dIMP

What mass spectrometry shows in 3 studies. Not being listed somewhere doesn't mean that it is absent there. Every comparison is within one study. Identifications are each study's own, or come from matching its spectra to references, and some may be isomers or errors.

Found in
- larva (Danio rerio) [1 study]
- HOG cells (Homo sapiens) [1 study]
- liver (Rattus norvegicus) [1 study]